Title: GM2A – Ganglioside GM2 activator in Macaca mulatta [A0A1D5RJB7]

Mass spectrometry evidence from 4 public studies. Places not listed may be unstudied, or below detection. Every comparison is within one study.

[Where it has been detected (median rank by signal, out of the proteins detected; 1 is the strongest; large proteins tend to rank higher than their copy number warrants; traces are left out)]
  seminal plasma [rank 86 of 1600 (1 study)]
  cerebrospinal fluid [rank 84 of 750 (1 study)]
  kidney [rank 350 of 5900 (1 study)]
  cecum [rank 890 of 6500 (1 study)]
  spleen [rank 920 of 6400 (1 study)]
  adrenal gland [rank 980 of 7100 (1 study)]
  ileocecum [rank 900 of 5300 (1 study)]
  duodenum [rank 1100 of 5900 (1 study)]
  thyroid gland [rank 1000 of 5000 (1 study)]
  facial skin [rank 900 of 3400 (1 study)]
  thymus [rank 1300 of 6800 (1 study)]
  stomach [rank 1400 of 6600 (1 study)]
  ovary [rank 1300 of 4400 (1 study)]
  skin of back [rank 1500 of 5300 (1 study)]
  fallopian tube [rank 1700 of 6400 (1 study)]
  lung [rank 1800 of 6200 (1 study)]
  femoral artery [rank 1700 of 3500 (1 study)]
  uterus [rank 2000 of 4800 (1 study)]
  pituitary gland [rank 2700 of 7200 (1 study)]
  frontal pole [rank 2800 of 6000 (1 study)]
  liver [rank 2500 of 4900 (1 study)]
  hypothalamus [rank 2800 of 6100 (1 study)]
  carotid artery [rank 2500 of 4500 (1 study)]
  femoral vein [rank 2200 of 3300 (1 study)]
  supramarginal gyrus [rank 3100 of 6200 (1 study)]
  superior temporal gyrus [rank 3400 of 6000 (1 study)]
  pancreas [rank 3300 of 5300 (1 study)]
  aortic arch [rank 3100 of 4800 (1 study)]

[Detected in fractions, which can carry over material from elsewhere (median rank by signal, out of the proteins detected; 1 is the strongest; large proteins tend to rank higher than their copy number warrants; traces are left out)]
  amniotic fluid, depleted of abundant proteins [rank 210 of 1300 (1 study)]

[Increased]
  lung of female rhesus macaques | elderly (23-27 years) vs juvenile (3 years) | 2.1x (n=4)